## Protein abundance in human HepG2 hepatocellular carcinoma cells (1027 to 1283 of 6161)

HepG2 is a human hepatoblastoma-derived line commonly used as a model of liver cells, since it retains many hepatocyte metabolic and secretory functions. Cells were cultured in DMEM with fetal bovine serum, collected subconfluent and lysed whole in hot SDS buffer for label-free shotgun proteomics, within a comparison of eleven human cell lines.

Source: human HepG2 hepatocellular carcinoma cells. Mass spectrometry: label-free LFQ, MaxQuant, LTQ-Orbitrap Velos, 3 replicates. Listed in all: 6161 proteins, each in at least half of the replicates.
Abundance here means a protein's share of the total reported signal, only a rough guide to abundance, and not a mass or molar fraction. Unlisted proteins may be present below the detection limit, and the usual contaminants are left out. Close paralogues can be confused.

1027. EHD1, EH domain-containing protein 1 [220 ppm]
1028. HNRNPAB, Heterogeneous nuclear ribonucleoprotein A/B [220 ppm]
1029. PACSIN2, Protein kinase C and casein kinase substrate in neurons protein 2 [220 ppm]
1030. PTGES2, Prostaglandin E synthase 2 [220 ppm]
1031. CAPZA2, F-actin-capping protein subunit alpha-2 [220 ppm]
1032. PSMD14, 26S proteasome non-ATPase regulatory subunit 14 [220 ppm]
1033. TBRG4, FAST kinase domain-containing protein 4 [220 ppm]
1034. PHYHIPL, Phytanoyl-CoA hydroxylase-interacting protein-like [220 ppm]
1035. TNS3, Tensin-3 [220 ppm]
1036. RBMX, RNA-binding motif protein, X chromosome [220 ppm]
1037. CIAO1, Probable cytosolic iron-sulfur protein assembly protein CIAO1 [220 ppm]
1038. RPL18A, Large ribosomal subunit protein eL20 [220 ppm]
1039. ASGR1, Asialoglycoprotein receptor 1 [220 ppm]
1040. RTN4, Reticulon-4 [220 ppm]
1041. ASPHD2, Aspartate beta-hydroxylase domain-containing protein 2 [220 ppm, detected in 2 of 3]
1042. ACADSB, Short/branched chain specific acyl-CoA dehydrogenase, mitochondrial [220 ppm]
1043. ASCC3, Activating signal cointegrator 1 complex subunit 3 [220 ppm]
1044. SMS, Spermine synthase [220 ppm]
1045. RPS14, Small ribosomal subunit protein uS11 [220 ppm]
1046. TJP2, Tight junction protein 2 [220 ppm]
1047. OPA1, Dynamin-like GTPase OPA1, mitochondrial [220 ppm]
1048. PPID, Peptidyl-prolyl cis-trans isomerase D [220 ppm]
1049. DECR1, 2,4-dienoyl-CoA reductase [(3E)-enoyl-CoA-producing], mitochondrial [210 ppm]
1050. MVD, Diphosphomevalonate decarboxylase [210 ppm]
1051. RALY, RNA-binding protein Raly [210 ppm]
1052. DDX24, ATP-dependent RNA helicase DDX24 [210 ppm]
1053. VBP1, Prefoldin subunit 3 [210 ppm]
1054. KPNA4, Importin subunit alpha-3 [210 ppm]
1055. DNAJB11, DnaJ homolog subfamily B member 11 [210 ppm]
1056. VAPA, Vesicle-associated membrane protein-associated protein A [210 ppm]
1057. GOLGB1, Golgin subfamily B member 1 [210 ppm]
1058. ITGA2, Integrin alpha-2 [210 ppm]
1059. PMM2, Phosphomannomutase 2 [210 ppm]
1060. EARS2, Nondiscriminating glutamyl-tRNA synthetase EARS2, mitochondrial [210 ppm]
1061. RBBP4, Histone-binding protein RBBP4 [210 ppm]
1062. BDH1, D-beta-hydroxybutyrate dehydrogenase, mitochondrial [210 ppm]
1063. C11orf54, Ester hydrolase C11orf54 [210 ppm]
1064. ALDH4A1, Delta-1-pyrroline-5-carboxylate dehydrogenase, mitochondrial [210 ppm]
1065. MRPL39, Large ribosomal subunit protein mL39 [210 ppm]
1066. PGRMC2, Membrane-associated progesterone receptor component 2 [210 ppm]
1067. UBA3, NEDD8-activating enzyme E1 catalytic subunit [210 ppm]
1068. THUMPD1, THUMP domain-containing protein 1 [210 ppm]
1069. EIF4A2, Eukaryotic initiation factor 4A-II [210 ppm]
1070. TBCA, Tubulin-specific chaperone A [210 ppm]
1071. COPZ1, Coatomer subunit zeta-1 [210 ppm]
1072. CPS1, Carbamoyl-phosphate synthase [ammonia], mitochondrial [210 ppm]
1073. EIF3E, Eukaryotic translation initiation factor 3 subunit E [210 ppm]
1074. GLUL, Glutamine synthetase [210 ppm]
1075. MCTS1, Malignant T-cell-amplified sequence 1 [210 ppm]
1076. WDR36, WD repeat-containing protein 36 [210 ppm]
1077. OXA1L, Mitochondrial inner membrane protein OXA1L [210 ppm]
1078. ALDH3A2, Aldehyde dehydrogenase family 3 member A2 [210 ppm]
1079. NOP16, Nucleolar protein 16 [210 ppm]
1080. NAE1, NEDD8-activating enzyme E1 regulatory subunit [210 ppm]
1081. TST, Thiosulfate sulfurtransferase [210 ppm]
1082. DUSP9, Dual specificity protein phosphatase 9 [210 ppm]
1083. KPNA1, Importin subunit alpha-5 [210 ppm]
1084. ZC3HAV1, Zinc finger CCCH-type antiviral protein 1 [210 ppm]
1085. COPE, Coatomer subunit epsilon [210 ppm]
1086. IDH3A, Isocitrate dehydrogenase [NAD] subunit alpha, mitochondrial [210 ppm]
1087. PSMB5, Proteasome subunit beta type-5 [210 ppm]
1088. ATP5MG, ATP synthase F(0) complex subunit g, mitochondrial [210 ppm]
1089. AATF, Protein AATF [210 ppm]
1090. NOL9, Polynucleotide 5'-hydroxyl-kinase NOL9 [210 ppm]
1091. SDHB, Succinate dehydrogenase [ubiquinone] iron-sulfur subunit, mitochondrial [210 ppm]
1092. NUP188, Nucleoporin NUP188 [210 ppm]
1093. MSH2, DNA mismatch repair protein Msh2 [210 ppm]
1094. HNRNPUL1, Heterogeneous nuclear ribonucleoprotein U-like protein 1 [200 ppm]
1095. ELP1, Elongator complex protein 1 [200 ppm]
1096. DNM2, Dynamin-2 [200 ppm]
1097. VPS29, Vacuolar protein sorting-associated protein 29 [200 ppm]
1098. CRYL1, Lambda-crystallin homolog [200 ppm]
1099. RBM39, RNA-binding protein 39 [200 ppm]
1100. NOL6, Nucleolar protein 6 [200 ppm]
1101. TRIO, Triple functional domain protein [200 ppm]
1102. TOP2B, DNA topoisomerase 2-beta [200 ppm]
1103. GORASP2, Golgi reassembly-stacking protein 2 [200 ppm]
1104. ERAP1, Endoplasmic reticulum aminopeptidase 1 [200 ppm]
1105. ANXA4, Annexin A4 [200 ppm]
1106. PDIA5, Protein disulfide-isomerase A5 [200 ppm]
1107. NOC3L, Nucleolar complex protein 3 homolog [200 ppm]
1108. UTP15, U3 small nucleolar RNA-associated protein 15 homolog [200 ppm]
1109. CORO1C, Coronin-1C [200 ppm]
1110. IDE, Insulin-degrading enzyme [200 ppm]
1111. SNX6, Sorting nexin-6 [200 ppm]
1112. OAT, Ornithine aminotransferase, mitochondrial [200 ppm]
1113. PES1, Pescadillo homolog [200 ppm]
1114. GFM1, Elongation factor G, mitochondrial [200 ppm]
1115. COX6C, Cytochrome c oxidase subunit 6C [200 ppm]
1116. ACAD9, Complex I assembly factor ACAD9, mitochondrial [200 ppm]
1117. SERPINB6, Serpin B6 [200 ppm]
1118. STAT3, Signal transducer and activator of transcription 3 [200 ppm]
1119. EBNA1BP2, Probable rRNA-processing protein EBP2 [200 ppm]
1120. ARF6, ADP-ribosylation factor 6 [200 ppm]
1121. CNOT1, CCR4-NOT transcription complex subunit 1 [200 ppm]
1122. NDUFA11, NADH dehydrogenase [ubiquinone] 1 alpha subcomplex subunit 11 [200 ppm]
1123. EIF4E, Eukaryotic translation initiation factor 4E [200 ppm]
1124. ATP6V1E1, V-type proton ATPase subunit E 1 [200 ppm]
1125. CFL2, Cofilin-2 [200 ppm]
1126. ARPC1B, Actin-related protein 2/3 complex subunit 1B [200 ppm]
1127. MGST1, Microsomal glutathione S-transferase 1 [200 ppm]
1128. GSTK1, Glutathione S-transferase kappa 1 [200 ppm]
1129. ARID3A, AT-rich interactive domain-containing protein 3A [200 ppm]
1130. PDXDC1, Pyridoxal-dependent decarboxylase domain-containing protein 1 [200 ppm]
1131. CTNND1, Catenin delta-1 [200 ppm]
1132. WDR77, Methylosome protein WDR77 [200 ppm]
1133. QDPR, Dihydropteridine reductase [200 ppm]
1134. RECQL, ATP-dependent DNA helicase Q1 [200 ppm]
1135. VPS26A, Vacuolar protein sorting-associated protein 26A [200 ppm]
1136. AQR, RNA helicase aquarius [190 ppm]
1137. MRPL45, Large ribosomal subunit protein mL45 [190 ppm]
1138. SMARCA1, SWI/SNF-related matrix-associated actin-dependent regulator of chromatin subfamily A member 1 [190 ppm]
1139. ALDH5A1, Succinate-semialdehyde dehydrogenase, mitochondrial [190 ppm]
1140. CDH2, Cadherin-2 [190 ppm]
1141. TEX10, Testis-expressed protein 10 [190 ppm]
1142. SUGT1, Protein SGT1 homolog [190 ppm]
1143. GALE, UDP-glucose 4-epimerase [190 ppm]
1144. SNRPB, Small nuclear ribonucleoprotein-associated proteins B and B' [190 ppm]
1145. PRRC1, Protein PRRC1 [190 ppm]
1146. THOP1, Thimet oligopeptidase [190 ppm]
1147. RNPS1, RNA-binding protein with serine-rich domain 1 [190 ppm]
1148. MAP2K1, Dual specificity mitogen-activated protein kinase kinase 1 [190 ppm]
1149. PECR, Peroxisomal trans-2-enoyl-CoA reductase [190 ppm]
1150. PSMB4, Proteasome subunit beta type-4 [190 ppm]
1151. UTP6, U3 small nucleolar RNA-associated protein 6 homolog [190 ppm]
1152. RPS21, Small ribosomal subunit protein eS21 [190 ppm]
1153. FLII, Protein flightless-1 homolog [190 ppm]
1154. RPL10/RPL10L, Large ribosomal subunit protein uL16 [190 ppm]
1155. SGPL1, Sphingosine-1-phosphate lyase 1 [190 ppm]
1156. PGRMC1, Membrane-associated progesterone receptor component 1 [190 ppm]
1157. PCBD1, Pterin-4-alpha-carbinolamine dehydratase [190 ppm]
1158. NDUFAB1, Acyl carrier protein, mitochondrial [190 ppm]
1159. ACADVL, Very long-chain specific acyl-CoA dehydrogenase, mitochondrial [190 ppm]
1160. TMED10, Transmembrane emp24 domain-containing protein 10 [190 ppm]
1161. HM13, Signal peptide peptidase [190 ppm]
1162. PSMB7, Proteasome subunit beta type-7 [190 ppm]
1163. ADH6, Alcohol dehydrogenase 6 [190 ppm]
1164. MACROH2A2, Core histone macro-H2A.2 [190 ppm]
1165. PMPCB, Mitochondrial-processing peptidase subunit beta [190 ppm]
1166. MRPS30, Large ribosomal subunit protein mL65 [190 ppm]
1167. NUP160, Nuclear pore complex protein Nup160 [190 ppm]
1168. RPS20, Small ribosomal subunit protein uS10 [190 ppm]
1169. COG5, Conserved oligomeric Golgi complex subunit 5 [190 ppm]
1170. TNPO3, Transportin-3 [190 ppm]
1171. UBQLN1, Ubiquilin-1 [190 ppm]
1172. SMAP, Small acidic protein [190 ppm]
1173. MRPS23, Small ribosomal subunit protein mS23 [190 ppm]
1174. SGSH, N-sulphoglucosamine sulphohydrolase [190 ppm]
1175. KYNU, Kynureninase [190 ppm]
1176. MYL6, Myosin light polypeptide 6 [190 ppm]
1177. IVD, Isovaleryl-CoA dehydrogenase, mitochondrial [190 ppm]
1178. SRP9, Signal recognition particle 9 kDa protein [190 ppm]
1179. DHRS7, Dehydrogenase/reductase SDR family member 7 [190 ppm]
1180. USP15, Ubiquitin carboxyl-terminal hydrolase 15 [190 ppm]
1181. STK26, Serine/threonine-protein kinase 26 [190 ppm]
1182. NDUFC2, NADH dehydrogenase [ubiquinone] 1 subunit C2 [180 ppm]
1183. RBM25, RNA-binding protein 25 [180 ppm]
1184. CDC42, Cell division control protein 42 homolog [180 ppm]
1185. ACSS2, Acetyl-coenzyme A synthetase, cytoplasmic [180 ppm]
1186. CASK, Peripheral plasma membrane protein CASK [180 ppm]
1187. RPL36, Large ribosomal subunit protein eL36 [180 ppm]
1188. TPT1, Translationally-controlled tumor protein [180 ppm]
1189. PWP2, Periodic tryptophan protein 2 homolog [180 ppm]
1190. DRG2, Developmentally-regulated GTP-binding protein 2 [180 ppm]
1191. DDX3Y, ATP-dependent RNA helicase DDX3Y [180 ppm]
1192. RCC1, Regulator of chromosome condensation [180 ppm]
1193. PTK7, Inactive tyrosine-protein kinase 7 [180 ppm]
1194. PTPN11, Tyrosine-protein phosphatase non-receptor type 11 [180 ppm]
1195. RPS16, Small ribosomal subunit protein uS9 [180 ppm]
1196. SEC61B, Protein transport protein Sec61 subunit beta [180 ppm]
1197. ATP2B4, Plasma membrane calcium-transporting ATPase 4 [180 ppm]
1198. CARS1, Cysteine--tRNA ligase, cytoplasmic [180 ppm]
1199. G3BP2, Ras GTPase-activating protein-binding protein 2 [180 ppm]
1200. STRN3, Striatin-3 [180 ppm]
1201. LRRC47, Leucine-rich repeat-containing protein 47 [180 ppm]
1202. SLC2A1, Solute carrier family 2, facilitated glucose transporter member 1 [180 ppm]
1203. NCKAP1, Nck-associated protein 1 [180 ppm]
1204. EXOSC10, Exosome complex component 10 [180 ppm]
1205. ATP5PD, ATP synthase peripheral stalk subunit d, mitochondrial [180 ppm]
1206. AP1G1, AP-1 complex subunit gamma-1 [180 ppm]
1207. BLVRB, Flavin reductase (NADPH) [180 ppm]
1208. CISD1, CDGSH iron-sulfur domain-containing protein 1 [180 ppm]
1209. FNDC3A, Fibronectin type-III domain-containing protein 3A [180 ppm]
1210. CLUH, Clustered mitochondria protein homolog [180 ppm]
1211. RPL21, Large ribosomal subunit protein eL21 [180 ppm]
1212. APEH, Acylamino-acid-releasing enzyme [180 ppm]
1213. LSS, Lanosterol synthase [180 ppm]
1214. RPL28, Large ribosomal subunit protein eL28 [180 ppm]
1215. RCC2, Protein RCC2 [180 ppm]
1216. ESF1, ESF1 homolog [180 ppm]
1217. NIBAN2, Protein Niban 2 [180 ppm]
1218. GCLC, Glutamate--cysteine ligase catalytic subunit [180 ppm]
1219. DCXR, L-xylulose reductase [180 ppm]
1220. CTPS1, CTP synthase 1 [180 ppm]
1221. MGME1, Mitochondrial genome maintenance exonuclease 1 [180 ppm]
1222. LASP1, LIM and SH3 domain protein 1 [180 ppm]
1223. HEXA, Beta-hexosaminidase subunit alpha [180 ppm]
1224. BLMH, Bleomycin hydrolase [180 ppm]
1225. DBN1, Drebrin [180 ppm]
1226. PSMB1, Proteasome subunit beta type-1 [180 ppm]
1227. MVP, Major vault protein [180 ppm]
1228. NT5E, 5'-nucleotidase [180 ppm]
1229. SEPTIN6, Septin-6 [180 ppm]
1230. OSBP, Oxysterol-binding protein 1 [180 ppm]
1231. PDF, Peptide deformylase, mitochondrial [180 ppm]
1232. GRWD1, Glutamate-rich WD repeat-containing protein 1 [170 ppm]
1233. NRBP1, Nuclear receptor-binding protein [170 ppm]
1234. DDX47, Probable ATP-dependent RNA helicase DDX47 [170 ppm]
1235. ME2, NAD-dependent malic enzyme, mitochondrial [170 ppm]
1236. PBDC1, Protein PBDC1 [170 ppm]
1237. FARP1, FERM, ARHGEF and pleckstrin domain-containing protein 1 [170 ppm]
1238. ABCC1, Multidrug resistance-associated protein 1 [170 ppm]
1239. NDUFS4, NADH dehydrogenase [ubiquinone] iron-sulfur protein 4, mitochondrial [170 ppm]
1240. PEG3, Paternally-expressed gene 3 protein [170 ppm]
1241. MAP2K2, Dual specificity mitogen-activated protein kinase kinase 2 [170 ppm]
1242. GTF2F2, General transcription factor IIF subunit 2 [170 ppm]
1243. TM9SF4, Transmembrane 9 superfamily member 4 [170 ppm]
1244. HIBADH, 3-hydroxyisobutyrate dehydrogenase, mitochondrial [170 ppm]
1245. NBAS, NBAS subunit of NRZ tethering complex [170 ppm]
1246. ABHD10, Palmitoyl-protein thioesterase ABHD10, mitochondrial [170 ppm]
1247. PON2, Serum paraoxonase/arylesterase 2 [170 ppm]
1248. PICALM, Phosphatidylinositol-binding clathrin assembly protein [170 ppm]
1249. AP3D1, AP-3 complex subunit delta-1 [170 ppm]
1250. GNB1, Guanine nucleotide-binding protein G(I)/G(S)/G(T) subunit beta-1 [170 ppm]
1251. PELP1, Proline-, glutamic acid- and leucine-rich protein 1 [170 ppm]
1252. MYL12B/MYL12A, Myosin regulatory light chain 12B [170 ppm]
1253. SPATS2L, SPATS2-like protein [170 ppm]
1254. RPS26/RPS26P11, Small ribosomal subunit protein eS26 [170 ppm]
1255. ACP1, Low molecular weight phosphotyrosine protein phosphatase [170 ppm]
1256. NUMA1, Nuclear mitotic apparatus protein 1 [170 ppm]
1257. PPIF, Peptidyl-prolyl cis-trans isomerase F, mitochondrial [170 ppm]
1258. ERLIN1, Erlin-1 [170 ppm]
1259. RPL32, Large ribosomal subunit protein eL32 [170 ppm]
1260. MPI, Mannose-6-phosphate isomerase [170 ppm]
1261. DDX23, Probable ATP-dependent RNA helicase DDX23 [170 ppm]
1262. BCS1L, Mitochondrial chaperone BCS1 [170 ppm]
1263. EMC1, ER membrane protein complex subunit 1 [170 ppm]
1264. GNAI2, Guanine nucleotide-binding protein G(i) subunit alpha-2 [170 ppm]
1265. TMEM214, Transmembrane protein 214 [170 ppm]
1266. FEN1, Flap endonuclease 1 [170 ppm]
1267. ARL1, ADP-ribosylation factor-like protein 1 [170 ppm]
1268. POLR2A, DNA-directed RNA polymerase II subunit RPB1 [170 ppm]
1269. ARPC4, Actin-related protein 2/3 complex subunit 4 [170 ppm]
1270. CIT, Citron Rho-interacting kinase [170 ppm]
1271. ACO1, Cytoplasmic aconitate hydratase [170 ppm]
1272. EPS15L1, Epidermal growth factor receptor substrate 15-like 1 [170 ppm]
1273. PABPC4, Polyadenylate-binding protein 4 [170 ppm]
1274. MSH6, DNA mismatch repair protein Msh6 [170 ppm]
1275. VAPB, Vesicle-associated membrane protein-associated protein B/C [170 ppm]
1276. HSP90AB4P, Putative heat shock protein HSP 90-beta 4 [170 ppm]
1277. DDX54, ATP-dependent RNA helicase DDX54 [170 ppm]
1278. TP53I3, Quinone oxidoreductase PIG3 [170 ppm]
1279. DPY30, Protein dpy-30 homolog [170 ppm]
1280. CERS2, Ceramide synthase 2 [170 ppm]
1281. FERMT2, Fermitin family homolog 2 [170 ppm]
1282. DNM1L, Dynamin-1-like protein [170 ppm]
1283. ADAR, Double-stranded RNA-specific adenosine deaminase [170 ppm]